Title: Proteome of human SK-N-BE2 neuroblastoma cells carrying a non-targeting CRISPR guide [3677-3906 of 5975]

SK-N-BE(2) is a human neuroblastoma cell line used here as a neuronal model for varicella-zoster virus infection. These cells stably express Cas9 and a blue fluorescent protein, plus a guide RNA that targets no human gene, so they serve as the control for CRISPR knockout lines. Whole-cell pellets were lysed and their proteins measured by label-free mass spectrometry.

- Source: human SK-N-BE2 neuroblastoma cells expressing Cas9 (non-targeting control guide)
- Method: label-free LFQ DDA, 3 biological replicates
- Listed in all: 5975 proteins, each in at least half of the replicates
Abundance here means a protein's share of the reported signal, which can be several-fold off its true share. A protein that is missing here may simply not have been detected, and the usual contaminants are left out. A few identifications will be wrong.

{"gene": "ACYP1", "name": "Acylphosphatase-1", "abundance (ppm)": 18}
{"gene": "MRPL35", "name": "Large ribosomal subunit protein bL35m", "abundance (ppm)": 18}
{"gene": "MEAF6", "name": "Chromatin modification-related protein MEAF6", "abundance (ppm)": 18}
{"gene": "THUMPD3", "name": "tRNA (guanine(6)-N(2))-methyltransferase THUMP3", "abundance (ppm)": 18}
{"gene": "ETFDH", "name": "Electron transfer flavoprotein-ubiquinone oxidoreductase, mitochondrial", "abundance (ppm)": 18}
{"gene": "TRAPPC4", "name": "Trafficking protein particle complex subunit 4", "abundance (ppm)": 18}
{"gene": "TMTC3", "name": "Protein O-mannosyl-transferase TMTC3", "abundance (ppm)": 18}
{"gene": "PLS1", "name": "Plastin-1", "abundance (ppm)": 18}
{"gene": "FHL3", "name": "Four and a half LIM domains protein 3", "abundance (ppm)": 18}
{"gene": "GBP2", "name": "Guanylate-binding protein 2", "abundance (ppm)": 18}
{"gene": "ELP2", "name": "Elongator complex protein 2", "abundance (ppm)": 18}
{"gene": "TMEM87A", "name": "Transmembrane protein 87A", "abundance (ppm)": 18}
{"gene": "FAM91A1", "name": "Protein FAM91A1", "abundance (ppm)": 17}
{"gene": "RBM20", "name": "RNA-binding protein 20", "abundance (ppm)": 17}
{"gene": "ANAPC5", "name": "Anaphase-promoting complex subunit 5", "abundance (ppm)": 17}
{"gene": "ECD", "name": "Protein ecdysoneless homolog", "abundance (ppm)": 17}
{"gene": "POLR2D", "name": "DNA-directed RNA polymerase II subunit RPB4", "abundance (ppm)": 17}
{"gene": "ISCU", "name": "Iron-sulfur cluster assembly enzyme ISCU", "abundance (ppm)": 17}
{"gene": "SAP30", "name": "Histone deacetylase complex subunit SAP30", "abundance (ppm)": 17}
{"gene": "AFAP1", "name": "Actin filament-associated protein 1", "abundance (ppm)": 17}
{"gene": "COMMD8", "name": "COMM domain-containing protein 8", "abundance (ppm)": 17}
{"gene": "NCOA2", "name": "Nuclear receptor coactivator 2", "abundance (ppm)": 17}
{"gene": "DCTN5", "name": "Dynactin subunit 5", "abundance (ppm)": 17}
{"gene": "RRP36", "name": "Ribosomal RNA processing protein 36 homolog", "abundance (ppm)": 17}
{"gene": "BCL11A", "name": "BCL11 transcription factor A", "abundance (ppm)": 17}
{"gene": "REPIN1", "name": "DNA-binding protein REPIN1", "abundance (ppm)": 17}
{"gene": "WASH3P/WASH2P/WASHC1", "name": "Putative WAS protein family homolog 3", "abundance (ppm)": 17}
{"gene": "KIF15", "name": "Kinesin-like protein KIF15", "abundance (ppm)": 17}
{"gene": "PPP2R5C", "name": "Serine/threonine-protein phosphatase 2A 56 kDa regulatory subunit gamma isoform", "abundance (ppm)": 17}
{"gene": "ORC3", "name": "Origin recognition complex subunit 3", "abundance (ppm)": 17}
{"gene": "RMC1", "name": "Regulator of MON1-CCZ1 complex", "abundance (ppm)": 17}
{"gene": "MALSU1", "name": "Mitochondrial assembly of ribosomal large subunit protein 1", "abundance (ppm)": 17}
{"gene": "QRICH1", "name": "Transcriptional regulator QRICH1", "abundance (ppm)": 17}
{"gene": "ERI1", "name": "3'-5' exoribonuclease 1", "abundance (ppm)": 17}
{"gene": "DCK", "name": "Deoxycytidine kinase", "abundance (ppm)": 17}
{"gene": "KCTD5", "name": "BTB/POZ domain-containing protein KCTD5", "abundance (ppm)": 17}
{"gene": "TCEAL4", "name": "Transcription elongation factor A protein-like 4", "abundance (ppm)": 17}
{"gene": "NDUFA11", "name": "NADH dehydrogenase [ubiquinone] 1 alpha subcomplex subunit 11", "abundance (ppm)": 17}
{"gene": "PCYOX1L", "name": "Prenylcysteine oxidase 1-like", "abundance (ppm)": 17}
{"gene": "UQCC2", "name": "Ubiquinol-cytochrome c reductase complex assembly factor 2", "abundance (ppm)": 17}
{"gene": "GOLGA5", "name": "Golgin subfamily A member 5", "abundance (ppm)": 17}
{"gene": "SLC25A15", "name": "Mitochondrial ornithine transporter 1", "abundance (ppm)": 17}
{"gene": "ANXA4", "name": "Annexin A4", "abundance (ppm)": 17}
{"gene": "PDE3A", "name": "cGMP-inhibited 3',5'-cyclic phosphodiesterase 3A", "abundance (ppm)": 17}
{"gene": "NAF1", "name": "H/ACA ribonucleoprotein complex non-core subunit NAF1", "abundance (ppm)": 17}
{"gene": "HEATR6", "name": "HEAT repeat-containing protein 6", "abundance (ppm)": 17}
{"gene": "NSUN4", "name": "5-cytosine rRNA methyltransferase NSUN4", "abundance (ppm)": 17}
{"gene": "PEX5", "name": "Peroxisomal targeting signal 1 receptor", "abundance (ppm)": 17}
{"gene": "WRN", "name": "Bifunctional 3'-5' exonuclease/ATP-dependent helicase WRN", "abundance (ppm)": 17}
{"gene": "RPP40", "name": "Ribonuclease P protein subunit p40", "abundance (ppm)": 17}
{"gene": "NCAPG2", "name": "Condensin-2 complex subunit G2", "abundance (ppm)": 17}
{"gene": "PARG", "name": "Poly(ADP-ribose) glycohydrolase", "abundance (ppm)": 17}
{"gene": "SGF29", "name": "SAGA-associated factor 29", "abundance (ppm)": 17}
{"gene": "DHX40", "name": "Probable ATP-dependent RNA helicase DHX40", "abundance (ppm)": 17}
{"gene": "WASF2", "name": "Actin-binding protein WASF2", "abundance (ppm)": 17}
{"gene": "SMYD5", "name": "Protein-lysine N-trimethyltransferase SMYD5", "abundance (ppm)": 17}
{"gene": "GPT2", "name": "Alanine aminotransferase 2", "abundance (ppm)": 17}
{"gene": "STXBP3", "name": "Syntaxin-binding protein 3", "abundance (ppm)": 17}
{"gene": "HDAC7", "name": "Histone deacetylase 7", "abundance (ppm)": 17}
{"gene": "POP4", "name": "Ribonuclease P protein subunit p29", "abundance (ppm)": 17}
{"gene": "MSL1", "name": "Male-specific lethal 1 homolog", "abundance (ppm)": 17}
{"gene": "TDP2", "name": "Tyrosyl-DNA phosphodiesterase 2", "abundance (ppm)": 17}
{"gene": "HIRIP3", "name": "HIRA-interacting protein 3", "abundance (ppm)": 17}
{"gene": "GPAA1", "name": "GPI-anchor transamidase component GPAA1", "abundance (ppm)": 17}
{"gene": "PRAF2", "name": "PRA1 family protein 2", "abundance (ppm)": 17}
{"gene": "SLC27A4", "name": "Long-chain fatty acid transport protein 4", "abundance (ppm)": 17}
{"gene": "SEC61G", "name": "Protein transport protein Sec61 subunit gamma", "abundance (ppm)": 17}
{"gene": "PIK3C3", "name": "Phosphatidylinositol 3-kinase catalytic subunit type 3", "abundance (ppm)": 17}
{"gene": "COQ5", "name": "2-methoxy-6-polyprenyl-1,4-benzoquinol methylase, mitochondrial", "abundance (ppm)": 17}
{"gene": "CASZ1", "name": "Zinc finger protein castor homolog 1", "abundance (ppm)": 17}
{"gene": "UNG", "name": "Uracil-DNA glycosylase", "abundance (ppm)": 17}
{"gene": "BAG1", "name": "BAG family molecular chaperone regulator 1", "abundance (ppm)": 17}
{"gene": "ANKMY2", "name": "Ankyrin repeat and MYND domain-containing protein 2", "abundance (ppm)": 17}
{"gene": "ALDH1L2", "name": "Mitochondrial 10-formyltetrahydrofolate dehydrogenase", "abundance (ppm)": 17}
{"gene": "MRPS24", "name": "Small ribosomal subunit protein uS3m", "abundance (ppm)": 17}
{"gene": "METTL14", "name": "N(6)-adenosine-methyltransferase non-catalytic subunit METTL14", "abundance (ppm)": 17}
{"gene": "ZNF579", "name": "Zinc finger protein 579", "abundance (ppm)": 17}
{"gene": "LPGAT1", "name": "Acyl-CoA:lysophosphatidylglycerol acyltransferase 1", "abundance (ppm)": 17}
{"gene": "PCCB", "name": "Propionyl-CoA carboxylase beta chain, mitochondrial", "abundance (ppm)": 17}
{"gene": "MTCH1", "name": "Mitochondrial carrier homolog 1", "abundance (ppm)": 17}
{"gene": "CUTC", "name": "Copper homeostasis protein cutC homolog", "abundance (ppm)": 17}
{"gene": "ASCC2", "name": "Activating signal cointegrator 1 complex subunit 2", "abundance (ppm)": 17}
{"gene": "QSOX2", "name": "Sulfhydryl oxidase 2", "abundance (ppm)": 17}
{"gene": "BARGIN", "name": "Bargin", "abundance (ppm)": 17}
{"gene": "PHRF1", "name": "PHD and RING finger domain-containing protein 1", "abundance (ppm)": 17}
{"gene": "CBLB", "name": "E3 ubiquitin-protein ligase CBL-B", "abundance (ppm)": 17}
{"gene": "PANK4", "name": "4'-phosphopantetheine phosphatase", "abundance (ppm)": 17}
{"gene": "SNTB2", "name": "Beta-2-syntrophin", "abundance (ppm)": 17}
{"gene": "UTP23", "name": "rRNA-processing protein UTP23 homolog", "abundance (ppm)": 17}
{"gene": "ELOVL5", "name": "Very long chain fatty acid elongase 5", "abundance (ppm)": 17}
{"gene": "KEAP1", "name": "Kelch-like ECH-associated protein 1", "abundance (ppm)": 17}
{"gene": "HMBOX1", "name": "Homeobox-containing protein 1", "abundance (ppm)": 16}
{"gene": "CHMP4A", "name": "Charged multivesicular body protein 4A", "abundance (ppm)": 16}
{"gene": "AKR1C1", "name": "Aldo-keto reductase family 1 member C1", "abundance (ppm)": 16}
{"gene": "SINHCAF", "name": "SIN3-HDAC complex-associated factor", "abundance (ppm)": 16}
{"gene": "STUB1", "name": "E3 ubiquitin-protein ligase CHIP", "abundance (ppm)": 16}
{"gene": "CENPB", "name": "Major centromere autoantigen B", "abundance (ppm)": 16}
{"gene": "NEK7", "name": "Serine/threonine-protein kinase Nek7", "abundance (ppm)": 16}
{"gene": "POLR2K", "name": "DNA-directed RNA polymerases I, II, and III subunit RPABC4", "abundance (ppm)": 16}
{"gene": "SH3GLB2", "name": "Endophilin-B2", "abundance (ppm)": 16}
{"gene": "COL4A2", "name": "Collagen alpha-2(IV) chain", "abundance (ppm)": 16}
{"gene": "HTRA2", "name": "Serine protease HTRA2, mitochondrial", "abundance (ppm)": 16}
{"gene": "DCTD", "name": "Deoxycytidylate deaminase", "abundance (ppm)": 16}
{"gene": "MINPP1", "name": "Multiple inositol polyphosphate phosphatase 1", "abundance (ppm)": 16}
{"gene": "GOSR1", "name": "Golgi SNAP receptor complex member 1", "abundance (ppm)": 16}
{"gene": "MTMR6", "name": "Phosphatidylinositol-3,5-bisphosphate 3-phosphatase MTMR6", "abundance (ppm)": 16}
{"gene": "TBC1D5", "name": "TBC1 domain family member 5", "abundance (ppm)": 16}
{"gene": "RPP38", "name": "Ribonuclease P protein subunit p38", "abundance (ppm)": 16}
{"gene": "ESS2", "name": "Splicing factor ESS-2 homolog", "abundance (ppm)": 16}
{"gene": "TBC1D23", "name": "TBC1 domain family member 23", "abundance (ppm)": 16}
{"gene": "ZNHIT6", "name": "Box C/D snoRNA protein 1", "abundance (ppm)": 16}
{"gene": "VPS51", "name": "Vacuolar protein sorting-associated protein 51 homolog", "abundance (ppm)": 16}
{"gene": "KIF20B", "name": "Kinesin-like protein KIF20B", "abundance (ppm)": 16}
{"gene": "ACAP2", "name": "Arf-GAP with coiled-coil, ANK repeat and PH domain-containing protein 2", "abundance (ppm)": 16}
{"gene": "GPRIN1", "name": "G protein-regulated inducer of neurite outgrowth 1", "abundance (ppm)": 16}
{"gene": "DPH5", "name": "Diphthine methyl ester synthase", "abundance (ppm)": 16}
{"gene": "GEMIN2", "name": "Gem-associated protein 2", "abundance (ppm)": 16}
{"gene": "PRKCE", "name": "Protein kinase C epsilon type", "abundance (ppm)": 16}
{"gene": "TAF5L", "name": "TAF5-like RNA polymerase II p300/CBP-associated factor-associated factor 65 kDa subunit 5L", "abundance (ppm)": 16}
{"gene": "DHODH", "name": "Dihydroorotate dehydrogenase (quinone), mitochondrial", "abundance (ppm)": 16}
{"gene": "ATP6V0A2", "name": "V-type proton ATPase 116 kDa subunit a 2", "abundance (ppm)": 16}
{"gene": "PRKACA", "name": "cAMP-dependent protein kinase catalytic subunit alpha", "abundance (ppm)": 16}
{"gene": "GLMN", "name": "Glomulin", "abundance (ppm)": 16}
{"gene": "ZMAT2", "name": "Zinc finger matrin-type protein 2", "abundance (ppm)": 16}
{"gene": "CARS2", "name": "Probable cysteine--tRNA ligase, mitochondrial", "abundance (ppm)": 16}
{"gene": "NCK2", "name": "Cytoplasmic protein NCK2", "abundance (ppm)": 16}
{"gene": "RAP2C", "name": "Ras-related protein Rap-2c", "abundance (ppm)": 16}
{"gene": "CDKAL1", "name": "Threonylcarbamoyladenosine tRNA methylthiotransferase", "abundance (ppm)": 16}
{"gene": "MPHOSPH8", "name": "M-phase phosphoprotein 8", "abundance (ppm)": 16}
{"gene": "PMF1", "name": "Polyamine-modulated factor 1", "abundance (ppm)": 16}
{"gene": "MPI", "name": "Mannose-6-phosphate isomerase", "abundance (ppm)": 16}
{"gene": "MARK3", "name": "MAP/microtubule affinity-regulating kinase 3", "abundance (ppm)": 16}
{"gene": "MEF2D", "name": "Myocyte-specific enhancer factor 2D", "abundance (ppm)": 16}
{"gene": "TOR3A", "name": "Torsin-3A", "abundance (ppm)": 16}
{"gene": "RNASEH1", "name": "Ribonuclease H1", "abundance (ppm)": 16}
{"gene": "ITGA2", "name": "Integrin alpha-2", "abundance (ppm)": 16}
{"gene": "INTS2", "name": "Integrator complex subunit 2", "abundance (ppm)": 16}
{"gene": "ARFIP2", "name": "Arfaptin-2", "abundance (ppm)": 16}
{"gene": "CMBL", "name": "Carboxymethylenebutenolidase homolog", "abundance (ppm)": 16}
{"gene": "EYA3", "name": "Protein phosphatase EYA3", "abundance (ppm)": 16}
{"gene": "CCDC50", "name": "Coiled-coil domain-containing protein 50", "abundance (ppm)": 16}
{"gene": "ZNF346", "name": "Zinc finger protein 346", "abundance (ppm)": 16}
{"gene": "PRPF39", "name": "Pre-mRNA-processing factor 39", "abundance (ppm)": 16}
{"gene": "C5orf24", "name": "UPF0461 protein C5orf24", "abundance (ppm)": 16}
{"gene": "SRPK2", "name": "SRSF protein kinase 2", "abundance (ppm)": 16}
{"gene": "PHF10", "name": "PHD finger protein 10", "abundance (ppm)": 16}
{"gene": "ARL2BP", "name": "ADP-ribosylation factor-like protein 2-binding protein", "abundance (ppm)": 16}
{"gene": "NFYC", "name": "Nuclear transcription factor Y subunit gamma", "abundance (ppm)": 16}
{"gene": "SETD2", "name": "Histone-lysine N-methyltransferase SETD2", "abundance (ppm)": 16}
{"gene": "SPAST", "name": "Spastin", "abundance (ppm)": 16}
{"gene": "IKBIP", "name": "Inhibitor of nuclear factor kappa-B kinase-interacting protein", "abundance (ppm)": 16}
{"gene": "POM121C", "name": "Nuclear envelope pore membrane protein POM 121C", "abundance (ppm)": 16}
{"gene": "RBM45", "name": "RNA-binding protein 45", "abundance (ppm)": 16}
{"gene": "KCMF1", "name": "E3 ubiquitin-protein ligase KCMF1", "abundance (ppm)": 16}
{"gene": "POLD3", "name": "DNA polymerase delta subunit 3", "abundance (ppm)": 16}
{"gene": "MAIP1", "name": "m-AAA protease-interacting protein 1, mitochondrial", "abundance (ppm)": 16}
{"gene": "LARS2", "name": "Leucine--tRNA ligase, mitochondrial", "abundance (ppm)": 16}
{"gene": "VPS72", "name": "Vacuolar protein sorting-associated protein 72 homolog", "abundance (ppm)": 16}
{"gene": "ROR2", "name": "Tyrosine-protein kinase transmembrane receptor ROR2", "abundance (ppm)": 15}
{"gene": "AFG2B", "name": "ATPase family gene 2 protein homolog B", "abundance (ppm)": 15}
{"gene": "NECTIN1", "name": "Nectin-1", "abundance (ppm)": 15}
{"gene": "WDR76", "name": "WD repeat-containing protein 76", "abundance (ppm)": 15}
{"gene": "SQLE", "name": "Squalene monooxygenase", "abundance (ppm)": 15}
{"gene": "MSH3", "name": "DNA mismatch repair protein Msh3", "abundance (ppm)": 15}
{"gene": "CD2AP", "name": "CD2-associated protein", "abundance (ppm)": 15}
{"gene": "NDUFAF3", "name": "NADH dehydrogenase [ubiquinone] 1 alpha subcomplex assembly factor 3", "abundance (ppm)": 15}
{"gene": "PLXNA2", "name": "Plexin-A2", "abundance (ppm)": 15}
{"gene": "OS9", "name": "Protein OS-9", "abundance (ppm)": 15}
{"gene": "SKP2", "name": "S-phase kinase-associated protein 2", "abundance (ppm)": 15}
{"gene": "FKBP14", "name": "Peptidyl-prolyl cis-trans isomerase FKBP14", "abundance (ppm)": 15}
{"gene": "COL6A2", "name": "Collagen alpha-2(VI) chain", "abundance (ppm)": 15}
{"gene": "SHOC2", "name": "Leucine-rich repeat protein SHOC-2", "abundance (ppm)": 15}
{"gene": "SP1", "name": "Transcription factor Sp1", "abundance (ppm)": 15}
{"gene": "DDX59", "name": "Probable ATP-dependent RNA helicase DDX59", "abundance (ppm)": 15}
{"gene": "NCALD", "name": "Neurocalcin-delta", "abundance (ppm)": 15}
{"gene": "SOS1", "name": "Son of sevenless homolog 1", "abundance (ppm)": 15}
{"gene": "XRN1", "name": "5'-3' exoribonuclease 1", "abundance (ppm)": 15}
{"gene": "PHLDB1", "name": "Pleckstrin homology-like domain family B member 1", "abundance (ppm)": 15}
{"gene": "SAMD4B", "name": "Protein Smaug homolog 2", "abundance (ppm)": 15}
{"gene": "CUSTOS", "name": "Protein CUSTOS", "abundance (ppm)": 15}
{"gene": "SSU72", "name": "RNA polymerase II subunit A C-terminal domain phosphatase SSU72", "abundance (ppm)": 15}
{"gene": "RBBP9", "name": "Serine hydrolase RBBP9", "abundance (ppm)": 15}
{"gene": "MSI1", "name": "RNA-binding protein Musashi homolog 1", "abundance (ppm)": 15}
{"gene": "FAHD2A/FAHD2B", "name": "Oxaloacetate tautomerase FAHD2A, mitochondrial", "abundance (ppm)": 15}
{"gene": "DNAJC1", "name": "DnaJ homolog subfamily C member 1", "abundance (ppm)": 15}
{"gene": "RPS19BP1", "name": "Active regulator of SIRT1", "abundance (ppm)": 15}
{"gene": "RBMX2", "name": "RNA-binding motif protein, X-linked 2", "abundance (ppm)": 15}
{"gene": "THAP11", "name": "THAP domain-containing protein 11", "abundance (ppm)": 15}
{"gene": "MRPS11", "name": "Small ribosomal subunit protein uS11m", "abundance (ppm)": 15}
{"gene": "CEP85", "name": "Centrosomal protein of 85 kDa", "abundance (ppm)": 15}
{"gene": "RAB22A", "name": "Ras-related protein Rab-22A", "abundance (ppm)": 15}
{"gene": "MAB21L2", "name": "Protein mab-21-like 2", "abundance (ppm)": 15}
{"gene": "TRNT1", "name": "CCA tRNA nucleotidyltransferase 1, mitochondrial", "abundance (ppm)": 15}
{"gene": "PAK4", "name": "Serine/threonine-protein kinase PAK 4", "abundance (ppm)": 15}
{"gene": "RAB5B", "name": "Ras-related protein Rab-5B", "abundance (ppm)": 15}
{"gene": "TBK1", "name": "Serine/threonine-protein kinase TBK1", "abundance (ppm)": 15}
{"gene": "PALM2AKAP2", "name": "PALM2-AKAP2 fusion protein", "abundance (ppm)": 15}
{"gene": "ARL6IP4", "name": "ADP-ribosylation factor-like protein 6-interacting protein 4", "abundance (ppm)": 15}
{"gene": "NIPSNAP3A", "name": "Protein NipSnap homolog 3A", "abundance (ppm)": 15}
{"gene": "OVCA2", "name": "Esterase OVCA2", "abundance (ppm)": 15}
{"gene": "CAMK2G", "name": "Calcium/calmodulin-dependent protein kinase type II subunit gamma", "abundance (ppm)": 15}
{"gene": "DCAKD", "name": "Dephospho-CoA kinase domain-containing protein", "abundance (ppm)": 15}
{"gene": "ACADSB", "name": "Short/branched chain specific acyl-CoA dehydrogenase, mitochondrial", "abundance (ppm)": 15}
{"gene": "YEATS2", "name": "YEATS domain-containing protein 2", "abundance (ppm)": 15}
{"gene": "CREBBP", "name": "CREB-binding protein", "abundance (ppm)": 15}
{"gene": "EMC3", "name": "ER membrane protein complex subunit 3", "abundance (ppm)": 15}
{"gene": "KIF26B", "name": "Kinesin-like protein KIF26B", "abundance (ppm)": 15}
{"gene": "SCFD2", "name": "Sec1 family domain-containing protein 2", "abundance (ppm)": 15}
{"gene": "MVB12A", "name": "Multivesicular body subunit 12A", "abundance (ppm)": 15}
{"gene": "COG4", "name": "Conserved oligomeric Golgi complex subunit 4", "abundance (ppm)": 15}
{"gene": "INTS8", "name": "Integrator complex subunit 8", "abundance (ppm)": 15}
{"gene": "WDCP", "name": "WD repeat and coiled-coil-containing protein", "abundance (ppm)": 15}
{"gene": "EIF1AD", "name": "Probable RNA-binding protein EIF1AD", "abundance (ppm)": 15}
{"gene": "MLF2", "name": "Myeloid leukemia factor 2", "abundance (ppm)": 15}
{"gene": "GATB", "name": "Glutamyl-tRNA(Gln) amidotransferase subunit B, mitochondrial", "abundance (ppm)": 15}
{"gene": "BPNT2", "name": "Golgi-resident adenosine 3',5'-bisphosphate 3'-phosphatase", "abundance (ppm)": 15}
{"gene": "NUMBL", "name": "Numb-like protein", "abundance (ppm)": 15}
{"gene": "LYST", "name": "Lysosomal-trafficking regulator", "abundance (ppm)": 15}
{"gene": "CDK8", "name": "Cyclin-dependent kinase 8", "abundance (ppm)": 15}
{"gene": "PACS1", "name": "Phosphofurin acidic cluster sorting protein 1", "abundance (ppm)": 15}
{"gene": "VASN", "name": "Vasorin", "abundance (ppm)": 15}
{"gene": "MPHOSPH6", "name": "M-phase phosphoprotein 6", "abundance (ppm)": 15}
{"gene": "SCRN3", "name": "Secernin-3", "abundance (ppm)": 15}
{"gene": "ALG1", "name": "Chitobiosyldiphosphodolichol beta-mannosyltransferase", "abundance (ppm)": 15}
{"gene": "PHF23", "name": "PHD finger protein 23", "abundance (ppm)": 15}
{"gene": "PRPF18", "name": "Pre-mRNA-splicing factor 18", "abundance (ppm)": 15}
{"gene": "NFYA", "name": "Nuclear transcription factor Y subunit alpha", "abundance (ppm)": 15}
{"gene": "HAUS8", "name": "HAUS augmin-like complex subunit 8", "abundance (ppm)": 15}
{"gene": "TSEN34", "name": "tRNA-splicing endonuclease subunit Sen34", "abundance (ppm)": 15}
{"gene": "HSPA2", "name": "Heat shock-related 70 kDa protein 2", "abundance (ppm)": 15}